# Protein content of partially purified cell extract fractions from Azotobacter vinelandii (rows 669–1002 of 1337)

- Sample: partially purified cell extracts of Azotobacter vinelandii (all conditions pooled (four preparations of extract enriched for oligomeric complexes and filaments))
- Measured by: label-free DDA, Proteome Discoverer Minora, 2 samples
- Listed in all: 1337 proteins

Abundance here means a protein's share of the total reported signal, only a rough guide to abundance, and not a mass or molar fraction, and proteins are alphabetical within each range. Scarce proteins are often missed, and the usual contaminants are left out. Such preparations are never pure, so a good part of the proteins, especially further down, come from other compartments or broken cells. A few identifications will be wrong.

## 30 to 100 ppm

| symbol | name |
| --- | --- |
| aroE | Shikimate dehydrogenase (NADP(+)) |
| atpE | ATP synthase subunit c |
| Avin_00370 | Transmembrane protein with C-terminal GGDEF motif |
| Avin_00830 | High-affinity zinc uptake system protein ZnuA |
| Avin_01490 | Nitrogen fixation protein |
| Avin_03150 | UPF0301 protein Avin_03150 |
| Avin_03580 | Cytochrome C |
| Avin_04330 | Alpha-E domain-containing protein |
| Avin_04650 | Peptidase M23B family |
| Avin_05040 | Transcriptional accessory protein |
| Avin_05860 | Phospholipid/glycerol acyltransferase |
| Avin_06650 | DUF2796 domain-containing protein |
| Avin_06860 | Heat shock protein Hsp70 family |
| Avin_08230 | Arylsulfotransferase |
| Avin_12390 | Periplasmic protein |
| Avin_12440 | Sulfite reductase (NADPH) flavoprotein alpha-component/ iron-regulated membrane protein |
| Avin_12550 | Histidine kinase |
| Avin_13000 | AB hydrolase-1 domain-containing protein |
| Avin_14560 | Peptidoglycan-binding protein, CsiV |
| Avin_15470 | DUF815 domain-containing protein |
| Avin_16090 | Uncharacterized protein |
| Avin_16210 | Uncharacterized protein |
| Avin_16820 | Zinc-containing alcohol dehydrogenase superfamily |
| Avin_17200 | CRISPR-associated protein, CT1975 |
| Avin_17880 | NADH-ubiquinone oxidoreductase, chain 5 |
| Avin_18000 | DEAD box and SNF-like helicase domain-containing protein |
| Avin_18840 | VirJ domain-containing protein |
| Avin_19150 | ABC transporter, composite transmembrane permease and ATP binding components |
| Avin_19590 | Uncharacterized protein |
| Avin_24500 | Mobilization protein |
| Avin_25190 | Cyclic di-GMP signal transduction protein |
| Avin_30140 | Acyl-CoA synthetase |
| Avin_34300 | Heat shock protein IbpA |
| Avin_35230 | Histidine kinase |
| Avin_35380 | Putative beta-barrel assembly-enhancing protease |
| Avin_37970 | Dienelactone hydrolase-like protein |
| Avin_38140 | Bacterial outer membrane porin, OprD-family |
| Avin_41150 | Metallo beta-lactamase-like protein |
| Avin_41210 | Petidoglycan binding protein |
| Avin_42570 | APH domain-containing protein |
| Avin_44360 | DAGKc domain-containing protein |
| Avin_47840 | DoxX-like protein |
| Avin_49080 | Aldehyde dehydrogenase |
| Avin_49500 | Ammonia monooxygenase |
| Avin_50790 | Type VI secretion system protein |
| Avin_52000 | Lipoprotein |
| Avin_52350 | Site-specific DNA-methyltransferase (adenine-specific) |
| Avin_52370 | DUF4868 domain-containing protein |
| bfr | Bacterioferritin |
| ccmA | Cytochrome c biogenesis ATP-binding export protein CcmA |
| ccoI | Copper-translocating P-type ATPase |
| ccoS | Cbb3-type cytochrome oxidase maturation protein |
| clpXnif | ATP-dependent Clp protease ATP-binding subunit ClpX |
| cydR | Fnr-like negative transcriptional regulator of CydAB |
| dadA | D-amino acid dehydrogenase |
| dapD | 2,3,4,5-tetrahydropyridine-2,6-dicarboxylate N-succinyltransferase |
| dsbD | Thiol:disulfide interchange protein DsbD |
| eexF | Type I secretion outer membrane protein |
| era | GTPase Era |
| exbD | Biopolymer transport protein ExbD |
| flgD | Basal-body rod modification protein FlgD |
| fpvR | Anti-sigma factor, FecR family |
| gacA | Response regulator GacA |
| gadh1 | Gluconate dehydrogenase flavoprotein subunit |
| glmM | Phosphoglucosamine mutase |
| guaB | Inosine-5'-monophosphate dehydrogenase |
| hepA | RNA polymerase-associated protein RapA |
| hflX | GTPase HflX |
| hfq | RNA-binding protein Hfq |
| ilvE | Branched-chain-amino-acid aminotransferase |
| metR | HTH-type transcriptional regulator MetR |
| motB | Flagellar motor protein |
| motC | Flagellar motor protein |
| nifS | Cysteine desulfurase |
| pcnB | Poly(A) polymerase I |
| pgm-2 | 2,3-bisphosphoglycerate-independent phosphoglycerate mutase |
| phnC | Phosphonates import ATP-binding protein PhnC |
| pstS | Phosphate-binding protein |
| purM | Phosphoribosylformylglycinamidine cyclo-ligase |
| purT | Formate-dependent phosphoribosylglycinamide formyltransferase |
| pycB | Pyruvate carboxylase subunit B |
| rbfA | Ribosome-binding factor A |
| recJ | Single-stranded-DNA-specific exonuclease RecJ |
| rnfC | Ion-translocating oxidoreductase complex subunit C |
| rpoZ | DNA-directed RNA polymerase subunit omega |
| rppH | RNA pyrophosphohydrolase |
| ruvB | Holliday junction branch migration complex subunit RuvB |
| scrY-1 | Sucrose porin |
| sun | 16S rRNA m5C967 methyltransferase |
| tig | Trigger factor |
| typA | Small GTP-binding protein TypA |
| ubiH | Ubiquinone biosynthesis hydroxylase UbiH protein |
| ubiK | Ubiquinone biosynthesis accessory factor UbiK |
| uvrA | UvrABC system protein A |

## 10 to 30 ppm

| symbol | protein name |
| --- | --- |
| ahcY | Adenosylhomocysteinase |
| anmK | Anhydro-N-acetylmuramic acid kinase |
| apbA | 2-dehydropantoate 2-reductase |
| araJ | MFS permease |
| argC | N-acetyl-gamma-glutamyl-phosphate reductase |
| argD | Acetylornithine aminotransferase |
| aspS | Aspartate--tRNA(Asp/Asn) ligase |
| Avin_00390 | Gate domain-containing protein |
| Avin_00530 | Transmembrane protein with two C-terminal GGDEF motifs |
| Avin_00540 | Peptidase, U32 family |
| Avin_00810 | Vitamin B12-dependent ribonucleotide reductase |
| Avin_01060 | Carbonic anhydrase |
| Avin_01360 | Uncharacterized protein |
| Avin_01760 | Thioesterase superfamily protein |
| Avin_01840 | NAD(P) transhydrogenase subunit beta |
| Avin_01900 | Peptidase inhibitor I78 family protein |
| Avin_02140 | Glycosyl transferase protein |
| Avin_03380 | Methyl accepting chemotaxis sensory transducer |
| Avin_03510 | Ribosomal RNA small subunit methyltransferase D |
| Avin_03880 | Anti-sigma factor protein, FecR family |
| Avin_04550 | N-acetyltransferase domain-containing protein |
| Avin_04850 | DUF502 domain-containing protein |
| Avin_05610 | Uncharacterized protein |
| Avin_05620 | Oxidoreductase, NAD-binding Rossmann fold, GFO_IDH_MocA family |
| Avin_05800 | Drug resistance transporter EmrB/QacA subfamily |
| Avin_05840 | Tartrate transporter |
| Avin_06930 | Znf/thioredoxin_put domain-containing protein |
| Avin_07240 | DUF4136 domain-containing protein |
| Avin_07310 | Amino acid ABC transporter, permease protein |
| Avin_07510 | N-acetylmuramoyl-L-alanine amidase |
| Avin_08320 | Peptidase S16, lon N-terminal |
| Avin_09300 | Diaminopimelate decarboxylase |
| Avin_09320 | Transporter, MFS superfamily |
| Avin_10050 | Bacterioferritin |
| Avin_10400 | Ferritin-like diiron domain-containing protein |
| Avin_10460 | Anti-sigma factor, FecR family |
| Avin_10580 | Response regulator |
| Avin_10590 | Histidine kinase |
| Avin_10820 | Helicase protein |
| Avin_11700 | Cold shock domain family protein |
| Avin_11910 | MYND finger |
| Avin_12490 | Oligopeptide/dipeptide ABC transporter, ATP-binding component |
| Avin_12510 | Dipeptide ABC transporter, inner membrane permease component |
| Avin_12690 | Ribonuclease E/G |
| Avin_12710 | Hydrolase, carbon-nitrogen family |
| Avin_13620 | YgfZ-like protein |
| Avin_13870 | Inhibitor_I42 domain-containing protein |
| Avin_13960 | Glycosyl transferase, family 51 |
| Avin_14380 | DUF2501 domain-containing protein |
| Avin_14660 | ApbE family protein |
| Avin_14840 | HAD-superfamily hydrolase |
| Avin_15460 | Histidine kinase |
| Avin_15610 | Response regulator, transciptional regulatory protein |
| Avin_15650 | Sua5/YciO/YrdC/YwlC family protein |
| Avin_15740 | Short-chain dehydrogenase/reductase SDR |
| Avin_16100 | General secretion pathway protein L |
| Avin_16160 | Type II secretion system protein |
| Avin_16230 | Undecaprenyl-phosphate galactosephosphotransferase |
| Avin_16470 | Transcriptional regulator, LysR family |
| Avin_16490 | Short-chain dehydrogenase/reductase SDR |
| Avin_16690 | Cysteine desulfurase |
| Avin_16780 | ABC transporter, ATP binding/permease hybrid protein |
| Avin_17180 | CRISPR-associated protein, Cse1 family |
| Avin_17210 | CRISPR-associated protein, CT1976 |
| Avin_17820 | Zn_protease domain-containing protein |
| Avin_18040 | Dicarboxylate or citrate transporter (MFS superfamily) |
| Avin_18310 | Peptidase, U32 family |
| Avin_18790 | Tetratricopeptide (TPR) repeat and VWA domain-containing protein |
| Avin_18800 | von Willebrand factor, type A (VWA) domain protein |
| Avin_18820 | DUF58 domain-containing protein |
| Avin_19360 | WHy domain-containing protein |
| Avin_19620 | High affinity branched chain amino acid ABC transporter, ATP binding component |
| Avin_19650 | High affinity branched chain amino acid ABC transporter, amino acid binding protein |
| Avin_19790 | Phosphonate ABC transporter, substrate-binding protein |
| Avin_20810 | Transcriptional regulator, LysR family |
| Avin_21010 | Copper-translocating P-type ATPase |
| Avin_21740 | Xenobiotic compound monooxygenase, DszA family, A subunit |
| Avin_23260 | Putative phosphoenolpyruvate synthase regulatory protein |
| Avin_24970 | Sulphate transporter-SulP-type |
| Avin_25560 | Non-ribosomal peptide synthase, PvdD-like protein |
| Avin_25850 | Ferredoxin:(2Fe-2S)-binding protein |
| Avin_26190 | Bacterial regulatory protein, LacI family |
| Avin_27730 | Rhamnosyl O-methyltransferase |
| Avin_27750 | Methyltransf_14 domain-containing protein |
| Avin_28710 | ABC transporter, ATP binding component |
| Avin_29200 | Trimeric LpxA-like superfamily protein |
| Avin_30940 | DUF3617 family protein |
| Avin_32860 | ATPase, AAA family protein |
| Avin_32890 | Uncharacterized protein |
| Avin_34990 | Histidine kinase |
| Avin_35160 | Zinc-containing alcohol dehydrogenase-like protein |
| Avin_35750 | Lipoprotein |
| Avin_36070 | Response receiver domain-containing protein |
| Avin_36080 | ATP binding/ATPase (HATPase_c) domain-containing protein |
| Avin_36150 | Bacterial regulatory protein, GntR |
| Avin_36790 | Thioredoxin |
| Avin_36810 | UPF0761 membrane protein Avin_36810 |
| Avin_37020 | TonB-dependent ferrisiderophore receptor protein |
| Avin_37850 | Thiol oxidoreductase |
| Avin_37950 | Zinc-containing alcohol dehydrogenase |
| Avin_38330 | RDD domain-containing protein |
| Avin_39080 | ArsC family protein |
| Avin_39320 | Appr-1-p processing protein |
| Avin_39350 | TIGR00266 family protein |
| Avin_39690 | Multicopper oxidase-like protein |
| Avin_40020 | Oxidoreductase FAD/NAD(P)-binding |
| Avin_41030 | Periplasmic sensory histidine protein kinase, two-component |
| Avin_42540 | DUF446 domain-containing protein |
| Avin_43110 | Fe-S/FAD domain protein |
| Avin_44430 | Metallophosphoesterase protein |
| Avin_44440 | APH domain-containing protein |
| Avin_44820 | Lipopolysaccharide kinase |
| Avin_44920 | Cation transportingP-type ATPase |
| Avin_45620 | Outer membrane lipoprotein Blc |
| Avin_46790 | Phosphotransferase |
| Avin_48140 | HSR1-related GTP-binding protein |
| Avin_48440 | Transcriptional regulator, LysR family protein |
| Avin_49070 | Pyridine nucleotide-disulphide oxidoreductase family protein |
| Avin_50260 | Oxidoreductase |
| Avin_50610 | General substrate transporter |
| Avin_50840 | Type VI secretion system protein ImpG |
| Avin_51870 | Phospholipase D-like domain-containing protein |
| Avin_51970 | ATP binding protein of ABC transporter |
| Avin_51990 | Lipoprotein |
| Avin_52010 | FGE-sulfatase domain-containing protein |
| Avin_52050 | PpkA-related protein |
| bcsZ | Glucanase |
| carB | Carbamoyl-phosphate synthase large chain |
| cbrB | Sigma54-dependent response regulator, CbrB |
| clpP | ATP-dependent Clp protease proteolytic subunit |
| cobC | Alpha-ribazole-5-phosphate phosphatase protein |
| cobT | Nicotinate-nucleotide--dimethylbenzimidazole phosphoribosyltransferase |
| cooC | Carbon monoxide dehydrogenae assesory protein, CooC |
| crc | Exodeoxyribonuclease III |
| csd1 | CRISPR-associated protein Csd1 |
| csd2 | CRISPR-associated protein Csd2 |
| cysC1 | Adenylyl-sulfate kinase |
| cysS | Cysteine--tRNA ligase |
| dgoR | Transcriptional regulator protein DgoR |
| dnaB | Replicative DNA helicase |
| dsbC | Thiol:disulfide interchange protein |
| dusA | tRNA-dihydrouridine(20/20a) synthase |
| dxs-2 | 1-deoxy-D-xylulose-5-phosphate synthase |
| fdhH | Formate dehydrogenase iron-sulfur subunit |
| flgB | Flagellar basal body rod protein FlgB |
| flgH | Flagellar L-ring protein |
| flgL | Flagellar hook-associated protein |
| fliI | H(+)-transporting two-sector ATPase |
| fliN | Flagellar motor switch protein FliN |
| folC | Dihydrofolate synthase/folylpolyglutamate synthase |
| fruB | Phosphocarrier protein HPr |
| fruK | Phosphofructokinase |
| ftsK | DNA translocase FtsK |
| fur | Ferric uptake regulation protein |
| gatB | Aspartyl/glutamyl-tRNA(Asn/Gln) amidotransferase subunit B |
| gcvT2 | Glycine cleavage system T protein |
| gerC | Trans-hexaprenyltranstransferase |
| gltD | Glutamate synthase small subunit 2 |
| glyQ | Glycine--tRNA ligase alpha subunit |
| gpsA | Glycerol-3-phosphate dehydrogenase [NAD(P)+] |
| guaA | GMP synthase [glutamine-hydrolyzing] |
| hemH | Ferrochelatase |
| hisD | Histidinol dehydrogenase |
| hisS | Histidine--tRNA ligase |
| hmp | Flavohemoprotein |
| hom | Homoserine dehydrogenase |
| hoxQ | Hydrogenase expression/formation protein HoxQ |
| hrpA | ATP-dependent DEAH box helicase HrpA |
| hscA | Chaperone protein HscA homolog |
| htpG | Chaperone protein HtpG |
| ilvD | Dihydroxy-acid dehydratase |
| infA | Translation initiation factor IF-1 |
| leuS | Leucine--tRNA ligase |
| lon | Lon protease |
| lpxC | UDP-3-O-acyl-N-acetylglucosamine deacetylase |
| lpxK | Tetraacyldisaccharide 4'-kinase |
| lysC | Aspartokinase |
| lysS | Lysine--tRNA ligase |
| mdoH1 | Glucans biosynthesis glucosyltransferase H |
| metK | S-adenosylmethionine synthase |
| mexE | Multidrug efflux RND membrane protein, HlyD family |
| miaA | tRNA dimethylallyltransferase |
| mltF | Membrane-bound lytic murein transglycosylase F |
| mnmG | tRNA uridine 5-carboxymethylaminomethyl modification enzyme MnmG |
| modA1 | Molybdenum transporter, periplasmic molybdate-binding protein |
| mraY | Phospho-N-acetylmuramoyl-pentapeptide-transferase |
| mtnD | Acireductone dioxygenase |
| muc26 | Signal transduction protein |
| mucB | Sigma factor algU negative regulatory protein MucB |
| murA | UDP-N-acetylglucosamine 1-carboxyvinyltransferase |
| murC | UDP-N-acetylmuramate--L-alanine ligase |
| mutM | Formamidopyrimidine-DNA glycosylase |
| mutS | DNA mismatch repair protein MutS |
| mviN | Probable lipid II flippase MurJ |
| nadK | NAD kinase |
| ndk | Nucleoside diphosphate kinase |
| nifF | Flavodoxin |
| nifN | Nitrogenase iron-molybdenum cofactor biosynthesis protein NifN |
| nifU | Nitrogen fixation protein NifU |
| nusA | Transcription termination/antitermination protein NusA |
| phbB | Acetoacetl-CoA reductase in PHB biosynthesis |
| pheA | Bifunctional chorismate mutase/prephenate dehydratase |
| phnN | Ribose 1,5-bisphosphate phosphokinase PhnN |
| ppx | Exopolyphosphatase |
| prfC | Peptide chain release factor 3 |
| prmA | Ribosomal protein L11 methyltransferase |
| prpB | 2-methylisocitrate lyase |
| purA | Adenylosuccinate synthetase |
| purB | Adenylosuccinate lyase |
| purF | Amidophosphoribosyltransferase |
| purL | Phosphoribosylformylglycinamidine synthase |
| putA | Bifunctional protein PutA |
| pvdH | Aminotransferase |
| pycA | Biotin carboxylase |
| pyrB | Aspartate carbamoyltransferase catalytic subunit |
| pyrC | Dihydroorotase |
| pyrC1 | Noncatalytic dihydroorotase-like protein |
| relA | Guanosine 3,5-bis-pyrophosphate (PpGpp) synthetase, RelA/SpoT protein |
| rfbC | Thymidine diphospho-4-keto-rhamnose 3,5-epimerase |
| rfbG | CDP-glucose 4,6-dehydratase |
| rlmD | 23S rRNA (uracil(1939)-C(5))-methyltransferase RlmD |
| rlmE | Ribosomal RNA large subunit methyltransferase E |
| rlmF | Ribosomal RNA large subunit methyltransferase F |
| rlmN | Dual-specificity RNA methyltransferase RlmN |
| rluD | Pseudouridine synthase |
| rnfG | Ion-translocating oxidoreductase complex subunit G |
| rpmG | 50S ribosomal protein L33 |
| rrmA | rRNA (Guanine-N(1)-)-methyltransferase |
| rsmI | Ribosomal RNA small subunit methyltransferase I |
| sodA | Superoxide dismutase |
| speC | Ornithine decarboxylase |
| speE | Polyamine aminopropyltransferase |
| sspA | Stringent starvation protein A |
| tatB | Sec-independent protein translocase protein TatB |
| thiC | Phosphomethylpyrimidine synthase |
| thiI | tRNA sulfurtransferase |
| tldE | Peptidase U62, modulator of DNA gyrase activity |
| trmB | tRNA (guanine-N(7)-)-methyltransferase |
| ubiD | 3-octaprenyl-4-hydroxybenzoate carboxy-lyase |
| ychF | Ribosome-binding ATPase YchF |